## Porphobilinogen deaminase, chloroplastic (HEMC), Arabidopsis thaliana

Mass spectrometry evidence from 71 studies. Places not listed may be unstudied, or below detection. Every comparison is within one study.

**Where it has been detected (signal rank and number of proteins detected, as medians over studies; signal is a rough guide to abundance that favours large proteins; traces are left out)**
- seedling	#150 of 3900 (20 studies, middle half 130 to 220)
- shoot	#170 of 4400 (5 studies, 140 to 1200)
- rosette	#180 of 2500 (5 studies, 65 to 250)
- leaf epidermis	#240 of 3700 (1 study)
- leaf	#190 of 2100 (17 studies, middle half 150 to 250)
- seedling (Arabidopsis thaliana with Actinacidiphila cocklensis)	#200 of 2400 (1 study)
- seedling (Arabidopsis thaliana with Actinacidiphila bryophytorum)	#220 of 2400 (1 study)
- whole plant	#320 of 4600 (5 studies, 160 to 520)
- leaf epidermis (Arabidopsis thaliana with Fusarium graminearum)	#290 of 3600 (1 study)
- seed	#860 of 7800 (1 study)
- cultured cells	#1300 of 3500 (3 studies, 1200 to 3000)
- cell suspension culture	#1500 of 4800 (1 study)
- dry seed	#1400 of 2800 (1 study)
- root	#2200 of 6600 (5 studies, 2000 to 4000)

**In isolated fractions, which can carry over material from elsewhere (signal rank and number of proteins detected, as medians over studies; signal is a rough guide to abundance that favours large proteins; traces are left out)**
- leaf, soluble fraction	#94 of 2000 (2 studies, 90 to 97)
- leaf, chloroplasts	#110 of 1400 (1 study)
- chloroplasts	#140 of 2000 (2 studies, 68 to 220)
- cotyledon, soluble fraction	#180 of 1800 (1 study)
- leaf apoplast, apoplastic fluid	#180 of 1400 (2 studies, 160 to 190)
- leaf, apoplastic fluid	#180 of 1300 (1 study)
- leaf apoplast, apoplastic fluid (Arabidopsis thaliana with Albugo laibachii)	#290 of 2000 (1 study)
- leaf, thylakoid membranes	#330 of 2000 (1 study)
- shoot, thylakoids	#410 of 2600 (1 study)
- leaf apoplast, apoplastic fluid (Arabidopsis thaliana with Albugo candida)	#380 of 2000 (1 study)
- leaf, ammonium sulfate fraction	#380 of 1300 (1 study)
- seed, monosomes	#1100 of 6300 (1 study)
- hypocotyl, cytosol	#750 of 2900 (1 study)
- leaf, membranes	#710 of 2600 (1 study)
- seed, polysomes	#1700 of 6400 (1 study)

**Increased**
- YFP-AFP2 overexpression vs dwa1 dwa2 double mutant, both in dwa1 dwa2 background [dry seeds of Arabidopsis thaliana]: 1.8-fold (n=3)
- 48 h vs 26 h after imbibition [seeds of Arabidopsis thaliana Col-0]: 19-fold (n=3)
- 72 h vs 48 h after imbibition [seeds of Arabidopsis thaliana Col-0]: 6-fold (n=3)
- imbibed (48 h) vs freshly harvested seeds, polysomal fraction [seeds of Arabidopsis thaliana accession Col-0]: 4.9-fold (n=3)
- 24 h white light vs 0 h (etiolated) [whole seedlings of Arabidopsis thaliana Col-0 grown 3 days in the dark]: 2.2-fold (n=3)
- 48 h white light vs 0 h (etiolated) [whole seedlings of Arabidopsis thaliana Col-0 grown 3 days in the dark]: 2.2-fold (n=3)
- 72 h white light vs 0 h (etiolated) [whole seedlings of Arabidopsis thaliana Col-0 grown 3 days in the dark]: 1.9-fold (n=3)
- 96 h white light vs 0 h (etiolated) [whole seedlings of Arabidopsis thaliana Col-0 grown 3 days in the dark]: 1.8-fold (n=3)
- light-grown vs dark-grown [Arabidopsis thaliana cell suspension cultures]: 2.3-fold (n=4)

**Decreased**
- Cvi-0 vs Col-0, imbibed seeds, polysomal fraction [seeds of Arabidopsis thaliana accession Cvi-0 vs seeds of Arabidopsis thaliana accession Col-0]: 2.4-fold (n=3)
- bpg2 mutant with heterozygous uS10c deletion vs wild type [3-day-old Arabidopsis thaliana seedlings]: 1.7-fold (n=3)
- 150 mM NaCl for 2 days vs untreated, in Col-0 [seedlings of Arabidopsis thaliana Col-0]: 1.8-fold (n=3)
- lincomycin vs untreated, in Col-0 [6-day-old Arabidopsis thaliana Col-0 seedlings]: 5.2-fold (n=3)
- lincomycin vs untreated, in gun1-102 mutant [6-day-old Arabidopsis thaliana gun1-102 mutant seedlings]: 6.2-fold (n=3)
- nitrogen starvation vs control with nitrogen [Arabidopsis thaliana Col-0 plants]: 3.1-fold (n=4)
- carbon starvation vs control with carbon, in atg5 knockout [Arabidopsis thaliana plants]: 2.3-fold (n=4)
- nitrogen starvation vs control with nitrogen, in atg5 knockout [Arabidopsis thaliana plants]: 5.1-fold (n=4)
- carbon starvation vs control with carbon, in atg7 knockout [Arabidopsis thaliana plants]: 1.7-fold (n=4); this study has 3 more such comparisons